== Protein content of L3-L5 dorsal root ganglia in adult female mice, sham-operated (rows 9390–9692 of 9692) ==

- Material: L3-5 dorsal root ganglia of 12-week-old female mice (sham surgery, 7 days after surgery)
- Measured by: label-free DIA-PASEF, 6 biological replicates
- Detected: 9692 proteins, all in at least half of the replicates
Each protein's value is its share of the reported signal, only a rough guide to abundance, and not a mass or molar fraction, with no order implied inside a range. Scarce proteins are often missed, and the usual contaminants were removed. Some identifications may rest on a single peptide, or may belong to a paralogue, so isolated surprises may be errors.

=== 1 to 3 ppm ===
gene_name	accession	name
Abca13	Q5SSE9	ATP-binding cassette sub-family A member 13
Abhd15	Q5F2F2	Protein ABHD15
Acd	Q5EE38	Adrenocortical dysplasia protein
Acmsd	Q8R519	2-amino-3-carboxymuconate-6-semialdehyde decarboxylase
Adamts5	Q9R001	A disintegrin and metalloproteinase with thrombospondin motifs 5
Adcy7	P51829	Adenylate cyclase type 7
Adcy8	P97490	Adenylate cyclase type 8
Agap2	Q3UHD9	Arf-GAP with GTPase, ANK repeat and PH domain-containing protein 2
Ajm1	A2AJA9	Apical junction component 1 homolog
Ankrd10	Q99LW0	Ankyrin repeat domain-containing protein 10
Ankrd2	Q9WV06	Ankyrin repeat domain-containing protein 2
Ankrd34b	Q3UUF8	Ankyrin repeat domain-containing protein 34B
Ankrd34c	Q8BLB8	Ankyrin repeat domain-containing protein 34C
Anxa8	O35640	Annexin A8
Arhgef5	E9Q7D5	Rho guanine nucleotide exchange factor 5
Atf3	Q60765	Cyclic AMP-dependent transcription factor ATF-3
Bcl2l11	O54918	Bcl-2-like protein 11
Bend3	Q6PAL0	BEN domain-containing protein 3
Bhlhe41	Q99PV5	Class E basic helix-loop-helix protein 41
Bsn	O88737	Protein bassoon
Card9	A2AIV8	Caspase recruitment domain-containing protein 9
Ccnl2	Q9JJA7	Cyclin-L2
Cdk18	Q04899	Cyclin-dependent kinase 18
Cdkl5	Q3UTQ8	Cyclin-dependent kinase-like 5
Ces1f	Q91WU0	Carboxylesterase 1F
Cetn4	Q8K4K1	Centrin-4
Cflar	O35732	CASP8 and FADD-like apoptosis regulator
Clca3a1	Q9QX15	Calcium-activated chloride channel regulator 3A-1
Clk1/Clk4	P22518	Dual specificity protein kinase CLK1
Cmtm7	Q9ESD6	CKLF-like MARVEL transmembrane domain-containing protein 7
Cmya5	Q70KF4	Cardiomyopathy-associated protein 5
Cntn3	Q07409	Contactin-3
Cntnap5a	Q0V8T9	Contactin-associated protein like 5-1
Coq10b	Q3THF9	Coenzyme Q-binding protein COQ10 homolog B, mitochondrial
Cox6a1	P43024	Cytochrome c oxidase subunit 6A1, mitochondrial
Cracr2b	Q80ZJ8	EF-hand calcium-binding domain-containing protein 4A
Crem	P27699	cAMP-responsive element modulator
Csrp3	P50462	Cysteine and glycine-rich protein 3
Ctns	P57757	Cystinosin
Cx3cl1	O35188	Fractalkine
Cyp2e1	Q05421	Cytochrome P450 2E1
Dclk3	Q8BWQ5	Serine/threonine-protein kinase DCLK3
Ddit4	Q9D3F7	DNA damage-inducible transcript 4 protein
Det1	Q9D0A0	DET1 homolog
Dnajc12	Q9R022	DnaJ homolog subfamily C member 12
Dnal4	Q9DCM4	Dynein axonemal light chain 4
Dpf3	P58269	Zinc finger protein DPF3
Drgx	Q8BYH0	Dorsal root ganglia homeobox protein
Dusp19	Q8K4T5	Dual specificity protein phosphatase 19
Efcab6	Q6P1E8	EF-hand calcium-binding domain-containing protein 6
Efnb3	O35393	Ephrin-B3
Efs	Q64355	Embryonal Fyn-associated substrate
Eif4ebp2	P70445	Eukaryotic translation initiation factor 4E-binding protein 2
Elovl2	Q9JLJ4	Very long chain fatty acid elongase 2
Eme2	Q56A04	Structure-specific endonuclease subunit EME2
Entpd7	Q3TCT4	Ectonucleoside triphosphate diphosphohydrolase 7
Eps8l1	Q8R5F8	Epidermal growth factor receptor kinase substrate 8-like protein 1
Fam184b	Q0KK56	Protein FAM184B
Fam221a	Q8C790	Protein FAM221A
Fas	P25446	Tumor necrosis factor receptor superfamily member 6
Fat3	Q8BNA6	Protocadherin Fat 3
Fbf1	A2A870	Fas-binding factor 1
Fbln7	Q501P1	Fibulin-7
Fbxw2	Q60584	F-box/WD repeat-containing protein 2
Fbxw7	Q8VBV4	F-box/WD repeat-containing protein 7
Fem1c	Q8CEF1	Protein fem-1 homolog C
Fgd3	O88842	FYVE, RhoGEF and PH domain-containing protein 3
Foxc2	Q61850	Forkhead box protein C2
Foxd1/Foxd2/Foxd3/…	Q61345	Forkhead box protein D1
Foxd2	O35392	Forkhead box protein D2
Foxp4	Q9DBY0	Forkhead box protein P4
Frmd4b	Q920B0	FERM domain-containing protein 4B
Fxyd5	P97808	FXYD domain-containing ion transport regulator 5
Fzd3	Q61086	Frizzled-3
Fzd8	Q61091	Frizzled-8
Gabrb3	P63080	Gamma-aminobutyric acid receptor subunit beta-3
Gfpt2	Q9Z2Z9	Glutamine--fructose-6-phosphate aminotransferase [isomerizing] 2
Glrb	P48168	Glycine receptor subunit beta
Gng4	P50153	Guanine nucleotide-binding protein G(I)/G(S)/G(O) subunit gamma-4
Gng7	Q61016	Guanine nucleotide-binding protein G(I)/G(S)/G(O) subunit gamma-7
Gpr151	Q7TSN6	G-protein coupled receptor 151 protein
Gpr62	Q80UC6	G-protein coupled receptor 62
Grap	Q9CX99	GRB2-related adapter protein
Gtf3c6	Q9D8P7	General transcription factor 3C polypeptide 6
H2-T23	P06339	H-2 class I histocompatibility antigen, D-37 alpha chain
Hbp1	Q8R316	HMG box-containing protein 1
Hdac7	Q8C2B3	Histone deacetylase 7
Hexim2	Q3TVI4	Protein HEXIM2
Hoxd8	P23463	Homeobox protein Hox-D8
Hpgd	Q8VCC1	15-hydroxyprostaglandin dehydrogenase [NAD(+)]
Hsd11b1	P50172	11-beta-hydroxysteroid dehydrogenase 1
Hsf2	P38533	Heat shock factor protein 2
Htr3b	Q9JHJ5	5-hydroxytryptamine receptor 3B
Htra4	A2RT60	Serine protease HTRA4
Ift20	Q61025	Intraflagellar transport protein 20 homolog
Ift57	Q8BXG3	Intraflagellar transport protein 57 homolog
Igfbp3	P47878	Insulin-like growth factor-binding protein 3
Il4r	P16382	Interleukin-4 receptor subunit alpha
Ino80b	Q99PT3	INO80 complex subunit B
Jade1	Q6ZPI0	Protein Jade-1
Kat14	Q8CID0	Cysteine-rich protein 2-binding protein
Kat6b/Kat7/Kat8	Q8BRB7	Histone acetyltransferase KAT6B
Kcna4	Q61423	Potassium voltage-gated channel subfamily A member 4
Kcnc4	Q8R1C0	Voltage-gated potassium channel KCNC4
Kcnn2/Kcnn3	P58390	Small conductance calcium-activated potassium channel protein 2
Kif7	B7ZNG0	Kinesin-like protein KIF7
Kifc2	O08672	Kinesin-like protein KIFC2
Klf12	O35738	Krueppel-like factor 12
Klhdc9	Q3USL1	Kelch domain-containing protein 9
Klhl15	A2AAX3	Kelch-like protein 15
Klhl2/Klhl3	Q8JZP3	Kelch-like protein 2
Klhl40	Q9D783	Kelch-like protein 40
Klrb1a	P27811	Killer cell lectin-like receptor subfamily B member 1A
Kmt5a	Q2YDW7	N-lysine methyltransferase KMT5A
Leng9	Q8BTN6	Leukocyte receptor cluster member 9
Lin37	Q9D8N6	Protein lin-37 homolog
Lin54	Q571G4	Protein lin-54 homolog
Lix1	Q6P566	Protein limb expression 1 homolog
Lix1l	Q8BQ89	LIX1-like protein
Ly6a	P05533	Lymphocyte antigen 6A-2/6E-1
Ly96	Q9JHF9	Lymphocyte antigen 96
Lyrm2	Q8R033	LYR motif-containing protein 2
Lyve1	Q8BHC0	Lymphatic vessel endothelial hyaluronic acid receptor 1
Map6d1	Q14BB9	MAP6 domain-containing protein 1
Mbtps2	Q8CHX6	Membrane-bound transcription factor site-2 protease
Mecom/Prdm16	P14404	Histone-lysine N-methyltransferase MECOM
Med19	Q8C1S0	Mediator of RNA polymerase II transcription subunit 19
Mgmt	P26187	Methylated-DNA--protein-cysteine methyltransferase
Moxd1	Q9CXI3	DBH-like monooxygenase protein 1
Mpg	Q04841	DNA-3-methyladenine glycosylase
Mst1	P26928	Hepatocyte growth factor-like protein
Mybl2	P48972	Myb-related protein B
N4bp3	Q8C7U1	NEDD4-binding protein 3
Naa60	Q9DBU2	N-alpha-acetyltransferase 60
Naf1	Q3UMQ8	H/ACA ribonucleoprotein complex non-core subunit NAF1
Nap1l2	P51860	Nucleosome assembly protein 1-like 2
Ncapd2	Q8K2Z4	Condensin complex subunit 1
Nedd9	O35177	Enhancer of filamentation 1
Nfkbie	O54910	NF-kappa-B inhibitor epsilon
Nlk	O54949	Serine/threonine-protein kinase NLK
Npas3	Q9QZQ0	Neuronal PAS domain-containing protein 3
Npy1r	Q04573	Neuropeptide Y receptor type 1
Nrap	Q80XB4	Nebulin-related-anchoring protein
Nsmf	Q99NF2	NMDA receptor synaptonuclear signaling and neuronal migration factor
Nudt6	Q8CH40	Nucleoside diphosphate-linked moiety X motif 6
Oas3	Q8VI93	2'-5'-oligoadenylate synthase 3
Orc3	Q9JK30	Origin recognition complex subunit 3
P3h2	Q8CG71	Prolyl 3-hydroxylase 2
Padi4	Q9Z183	Protein-arginine deiminase type-4
Paip2b	Q91W45	Polyadenylate-binding protein-interacting protein 2B
Paqr7	Q80ZE4	Membrane progestin receptor alpha
Parp16	Q7TMM8	Protein mono-ADP-ribosyltransferase PARP16
Pcdh19	Q80TF3	Protocadherin-19
Pcgf5	Q3UK78	Polycomb group RING finger protein 5
Pcgf6	Q99NA9	Polycomb group RING finger protein 6
Pcnx4	Q3UVY5	Pecanex-like protein 4
Pear1	Q8VIK5	Platelet endothelial aggregation receptor 1
Pglyrp1	O88593	Peptidoglycan recognition protein 1
Phex	P70669	Phosphate-regulating neutral endopeptidase PHEX
Pik3cg	Q9JHG7	Phosphatidylinositol 4,5-bisphosphate 3-kinase catalytic subunit gamma isoform
Pla2g12a	Q9EPR2	Group XIIA secretory phospholipase A2
Plekhj1	Q9D240	Pleckstrin homology domain-containing family J member 1
Plekhm1	Q7TSI1	Pleckstrin homology domain-containing family M member 1
Podxl2	Q8CAE9	Podocalyxin-like protein 2
Polr1h	Q791N7	DNA-directed RNA polymerase I subunit RPA12
Pomp	Q9CQT5	Proteasome maturation protein
Ppp1r3a	Q99MR9	Protein phosphatase 1 regulatory subunit 3A
Prkag3	Q8BGM7	5'-AMP-activated protein kinase subunit gamma-3
Proz	Q9CQW3	Vitamin K-dependent protein Z
Qser1	A0A338P6K9	Glutamine and serine-rich protein 1
Ralgds	Q03385	Ral guanine nucleotide dissociation stimulator
Rasgrf1/Rasgrf2	P27671	Ras-specific guanine nucleotide-releasing factor 1
Rbm43	Q99J64	RNA-binding protein 43
Repin1	Q5U4E2	DNA-binding protein REPIN1
Rgma	Q6PCX7	Repulsive guidance molecule A
Ripor2	Q80U16	Rho family-interacting cell polarization regulator 2
Rnf26	Q8BUH7	E3 ubiquitin-protein ligase RNF26
Rnft2	Q3UF64	RING finger and transmembrane domain-containing protein 2
Rpp14	Q9CQH8	Ribonuclease P protein subunit p14
Rreb1	Q3UH06	Ras-responsive element-binding protein 1
Sac3d1	A6H687	SAC3 domain-containing protein 1
Samd15	F6XZJ7	Sterile alpha motif domain-containing protein 15
Saysd1	Q8K190	SAYSvFN domain-containing protein 1
Sbno2	Q7TNB8	Protein strawberry notch homolog 2
Selp	Q01102	P-selectin
Sema3c	Q62181	Semaphorin-3C
Sergef	Q80YD6	Secretion-regulating guanine nucleotide exchange factor
Serpinb5	P70124	Serpin B5
Setd6	Q9CWY3	N-lysine methyltransferase SETD6
Sft2d3	Q9CSV6	Vesicle transport protein SFT2C
Sh3gl3	Q62421	Endophilin-A3
Sh3yl1	O08641	SH3 domain-containing YSC84-like protein 1
Shank2	Q80Z38	SH3 and multiple ankyrin repeat domains protein 2
Shd	O88834	SH2 domain-containing adapter protein D
Slc16a6	B1AT66	Monocarboxylate transporter 7
Slc19a2	Q9EQN9	Thiamine transporter 1
Slc26a6	Q8CIW6	Solute carrier family 26 member 6
Slc2a4	P14142	Solute carrier family 2, facilitated glucose transporter member 4
Slc30a4	O35149	Probable proton-coupled zinc antiporter SLC30A4
Slc6a12	P31651	Sodium- and chloride-dependent betaine transporter
Smim7	Q5RKS2	Small integral membrane protein 7
Smpx	Q9DC77	Small muscular protein
Smurf1/Smurf2	Q9CUN6	E3 ubiquitin-protein ligase SMURF1
Sox13	Q04891	Transcription factor SOX-13
Spag1	Q80ZX8	Sperm-associated antigen 1
Spring1	Q8BTG6	SREBP regulating gene protein
Spsb1	Q9D5L7	SPRY domain-containing SOCS box protein 1
St6galnac4	Q9R2B6	Alpha-N-acetyl-neuraminyl-2,3-beta-galactosyl-1,3-N-acetyl-galactosaminide alpha-2,6-sialyltransferase
Stk17b	Q8BG48	Serine/threonine-protein kinase 17B
Suz12	Q80U70	Polycomb protein Suz12
Synpo2l	Q8BWB1	Synaptopodin 2-like protein
Syt3	O35681	Synaptotagmin-3
Sytl4	Q9R0Q1	Synaptotagmin-like protein 4
Tank	P70347	TRAF family member-associated NF-kappa-B activator
Tenm4	Q3UHK6	Teneurin-4
Tent2	Q91YI6	Poly(A) RNA polymerase GLD2
Tex30	Q3TUU5	Testis-expressed protein 30
Thap4	Q6P3Z3	Peroxynitrite isomerase THAP4
Themis2	Q91YX0	Protein THEMIS2
Thsd1	Q9JM61	Thrombospondin type-1 domain-containing protein 1
Tlcd3a	Q5ND56	TLC domain-containing protein 3A
Tlnrd1	Q9ERE8	Talin rod domain-containing protein 1
Tlr2	Q9QUN7	Toll-like receptor 2
Tmeff2	Q9QYM9	Tomoregulin-2
Tmem128	Q9CZB9	Transmembrane protein 128
Tmem179b	Q9CY24	Transmembrane protein 179B
Tmem184c	Q3TPR7	Transmembrane protein 184C
Tmem35b	Q3U0Y2	Transmembrane protein 35B
Tmem39b	Q810L4	Transmembrane protein 39B
Tnrc6c	Q3UHC0	Trinucleotide repeat-containing gene 6C protein
Traf1	P39428	TNF receptor-associated factor 1
Trcg1	Q58Y74	Taste receptor cell protein 1
Trdmt1	O55055	tRNA (cytosine(38)-C(5))-methyltransferase
Tulp4	Q9JIL5	Tubby-related protein 4
Tut4	B2RX14	Terminal uridylyltransferase 4
Ubn2	Q80WC1	Ubinuclein-2
Ubxn8	Q9QZ49	UBX domain-containing protein 8
Ucp3	P56501	Putative mitochondrial transporter UCP3
Wbp1l	Q8BGW2	WW domain binding protein 1-like
Wdr76	A6PWY4	WD repeat-containing protein 76
Xirp1	O70373	Xin actin-binding repeat-containing protein 1
Yju2b	Q9D516	Probable splicing factor YJU2B
Zbtb33	Q8BN78	Transcriptional regulator Kaiso
Zbtb45	Q52KG4	Zinc finger and BTB domain-containing protein 45
Zc3h8	Q9JJ48	Zinc finger CCCH domain-containing protein 8
Zc3hav1l	Q8BFR1	Zinc finger CCCH-type antiviral protein 1-like
Znf48	Q3US17	Zinc finger protein 48
Znf516	Q7TSH3	Zinc finger protein 516
Znf629	Q6A085	Zinc finger protein 629
Znhit1	Q8R331	Zinc finger HIT domain-containing protein 1
Zscan21	Q07231	Zinc finger and SCAN domain-containing protein 21

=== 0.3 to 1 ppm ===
gene	accession	name
Aasdh	Q80WC9	Beta-alanine-activating enzyme
Ackr3	P56485	Atypical chemokine receptor 3
Alkbh2	Q6P6J4	DNA oxidative demethylase ALKBH2
Ankrd45	Q810N6	Ankyrin repeat domain-containing protein 45
Arl11	Q6P3A9	ADP-ribosylation factor-like protein 11
Arsk	Q9D2L1	Arylsulfatase K
Asic2	Q925H0	Acid-sensing ion channel 2
Bst1	Q64277	ADP-ribosyl cyclase/cyclic ADP-ribose hydrolase 2
Col11a2	Q64739	Collagen alpha-2(XI) chain
Efna5	O08543	Ephrin-A5
Elf1	Q60775	ETS-related transcription factor Elf-1
F7	P70375	Coagulation factor VII
Fam193b	Q3U2K0	Protein FAM193B
Flvcr2	Q91X85	Choline/ethanolamine transporter FLVCR2
Fpr2	O88536	Formyl peptide receptor 2
Gon4l	Q9DB00	GON-4-like protein
Gpbp1	Q6NXH3	Vasculin
Gramd2b	Q6PEM6	GRAM domain-containing protein 2B
Hal	P35492	Histidine ammonia-lyase
Igfbp2	P47877	Insulin-like growth factor-binding protein 2
Kcnn4	O89109	Intermediate conductance calcium-activated potassium channel protein 4
Kcnq5	Q9JK45	Potassium voltage-gated channel subfamily KQT member 5
Lcp2	Q60787	Lymphocyte cytosolic protein 2
Lrrc32	G3XA59	Transforming growth factor beta activator LRRC32
Mt1	P02802	Metallothionein-1
Ncapd3	Q6ZQK0	Condensin-2 complex subunit D3
Npr3	P70180	Atrial natriuretic peptide receptor 3
Onecut2	Q6XBJ3	One cut domain family member 2
Otud1	Q9CUB6	OTU domain-containing protein 1
Pet117	P0DJF2	Protein PET117 homolog, mitochondrial
Pip5kl1	Q6U7H8	Phosphatidylinositol 4-phosphate 5-kinase-like protein 1
Pkp2	Q9CQ73	Plakophilin-2
Prg3	Q9JL95	Proteoglycan 3
Rad17	Q6NXW6	Cell cycle checkpoint protein RAD17
Rapsn	P12672	43 kDa receptor-associated protein of the synapse
Rell2	Q8BRJ3	RELT-like protein 2
Ros1	Q78DX7	Proto-oncogene tyrosine-protein kinase ROS
Rps6kl1	Q8R2S1	Ribosomal protein S6 kinase-like 1
Sall2	Q9QX96	Sal-like protein 2
Simc1	E9Q6E9	SUMO-interacting motif-containing protein 1
Slitrk5	Q810B7	SLIT and NTRK-like protein 5
Taf13	P61216	Transcription initiation factor TFIID subunit 13
Tatdn3	Q3U1C6	Putative deoxyribonuclease TATDN3
Tlr4	Q9QUK6	Toll-like receptor 4
Tmem200a	Q8C817	Transmembrane protein 200A
Tnfrsf14	Q80WM9	Tumor necrosis factor receptor superfamily member 14
Traf3ip1	Q149C2	TRAF3-interacting protein 1
Ubn1	Q4G0F8	Ubinuclein-1
Unc13d	B2RUP2	Protein unc-13 homolog D
Zbtb14	Q08376	Zinc finger and BTB domain-containing protein 14
Zcchc7	B1AX39	Zinc finger CCHC domain-containing protein 7
Zfp2	P08043	Zinc finger protein ZFP2